Rattus norvegicus Actin, cytoplasmic 1 (Actb) [P60711]

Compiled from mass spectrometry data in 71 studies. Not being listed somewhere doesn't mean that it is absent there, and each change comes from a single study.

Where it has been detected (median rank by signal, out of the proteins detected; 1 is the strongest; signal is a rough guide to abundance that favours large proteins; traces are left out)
- glomerulus	rank 1 of 6200 (1 study)
- PC12 cells	rank 2 of 3700 (2 studies, 1 to 2)
- C6 cells	rank 1 of 1300 (1 study)
- NR8383 cells	rank 1 of 1300 (1 study)
- NR8383 macrophages	rank 1 of 1300 (1 study)
- hippocampus	rank 2 of 4800 (5 studies, 1 to 220)
- kidney	rank 2 of 3800 (2 studies, 1 to 3)
- RCS cells	rank 2 of 3400 (1 study)
- brain	rank 2 of 3200 (3 studies, 1 to 3)
- kidney tubules	rank 3 of 5900 (1 study)
- neurointermediate lobe of pituitary	rank 4 of 7800 (1 study)
- testis	rank 3 of 4400 (2 studies, 1 to 5)
- bone marrow mesenchymal stromal cells	rank 4 of 7300 (1 study)
- lung	rank 4 of 7600 (2 studies, 4 to 5)
- submandibular gland	rank 4 of 4700 (1 study)
- cerebral cortex	rank 4 of 3900 (1 study)
- trigeminal ganglion	rank 5 of 4800 (1 study)
- periodontal ligament	rank 2 of 600 (1 study)
- heart primordium	rank 7 of 7200 (1 study)
- liver microtissues	rank 4 of 880 (1 study)
- visual cortex	rank 6 of 1900 (1 study)
- bronchoalveolar lavage fluid	rank 5 of 1100 (1 study)
- primitive heart tube	rank 13 of 7100 (1 study)
- INS-1E cells	rank 14 of 6300 (2 studies, 2 to 25)
- cardiomyocyte-neuron co-culture	rank 10 of 2500 (1 study)
- colon	rank 9 of 1800 (1 study)
- retina	rank 8 of 690 (1 study)
- skin	rank 11 of 780 (1 study)
- primary hepatocytes	rank 22 of 2200 (1 study)
- skeletal muscle	rank 36 of 3400 (1 study)
- biotube graft	rank 35 of 1600 (1 study)
- heart ventricle	rank 41 of 2100 (1 study)
- tendon	rank 14 of 220 (1 study)
- cardiomyocytes	rank 110 of 4700 (2 studies, 2 to 210)
- left atrium	rank 160 of 5600 (1 study)
- right atrium	rank 210 of 5700 (1 study)
- right ventricle	rank 160 of 3200 (2 studies, 94 to 220)
- heart	rank 140 of 2100 (8 studies, middle half 51 to 350)
- heart left ventricle	rank 260 of 3000 (2 studies, 44 to 470)
- left ventricle	rank 370 of 5400 (1 study)
- plantaris muscle	rank 170 of 1100 (1 study)
- lateral septum	rank 320 of 3800 (1 study)
- cerebrospinal fluid	rank 290 of 990 (1 study)
- Sertoli cells	rank 2000 of 4400 (1 study)
- spermatids	rank 2900 of 4200 (1 study)

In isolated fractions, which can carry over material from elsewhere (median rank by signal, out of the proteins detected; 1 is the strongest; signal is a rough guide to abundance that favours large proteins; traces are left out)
- striatum, membranes	rank 1 of 2400 (1 study)
- INS-1E cells, nucleus	rank 3 of 9300 (1 study)
- NR8383 cells, culture medium	rank 1 of 450 (1 study)
- prefrontal cortex, cytosol	rank 2 of 1200 (2 studies)
- cultured neurons, membranes	rank 3 of 2300 (1 study)
- hippocampus, synaptoneurosomes	rank 4 of 3800 (1 study)
- spermatids, manchette	rank 4 of 1700 (1 study)
- L6 myoblasts, membranes	rank 9 of 6200 (1 study)
- right ventricle, mitochondria	rank 6 of 2500 (1 study)
- BxPC-3 cells, extracellular vesicles (Homo sapiens with Rattus norvegicus)	rank 4 of 960 (1 study)
- spleen, extracellular matrix extract	rank 4 of 480 (1 study)
- precision-cut lung slices, culture medium	rank 3 of 220 (1 study)
- prefrontal cortex, non-synaptic mitochondria	rank 10 of 960 (1 study)
- INS-1E cells, cytoplasm	rank 29 of 6800 (1 study)
- prefrontal cortex, synaptosomes	rank 15 of 1800 (1 study)
- prefrontal cortex, synaptosol	rank 13 of 850 (1 study)
- primary hepatocytes, culture medium	rank 21 of 720 (1 study)
- cultured neuronal cells, culture medium	rank 61 of 2900 (1 study)
- INS-1E cells, membranes	rank 120 of 9300 (1 study)
- adrenal cortex, extracellular matrix	rank 19 of 170 (1 study)
- heart, mitochondria	rank 220 of 790 (1 study)
- outer renal cortex, depleted of abundant proteins	rank 430 of 1500 (1 study)

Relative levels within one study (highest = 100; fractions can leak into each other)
- right ventricle 100, left atrium 98, right atrium 77, left ventricle 47
- lung 100, kidney 88, testis 46, skeletal muscle 32
- fractions of INS-1E cells: nucleus 100, cytoplasm 25, whole 14, membranes 4

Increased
- myocardial infarction vs sham operation, 15 days after operation, in heart tissue of rats: 1.9-fold (n=3)
- Tbx18 transduction vs GFP transduction, in neonatal rat ventricular myocytes in culture: 2.4-fold (n=5)

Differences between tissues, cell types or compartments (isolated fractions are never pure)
- brain vs liver, in Rattus norvegicus: 1.9-fold higher (n=3)
- membrane fraction vs total lysate, in Rattus norvegicus INS-1E cells: 4.4-fold lower (n=3)
- nucleus vs total lysate, in Rattus norvegicus INS-1E cells: 6.5-fold higher (n=3)
- kidney vs liver, in Rattus norvegicus: 1.6-fold higher (n=3)
- tubules vs glomeruli, after ex vivo perifusion, in Rattus norvegicus: 2.2-fold lower (n=3)
- left atrium vs left ventricle, in heart tissue of rats: 2.1-fold higher (n=3)
- leg muscle vs kidney, in Rattus norvegicus: 2.4-fold lower (n=4)
- testis vs kidney, in Rattus norvegicus: 1.9-fold lower (n=4)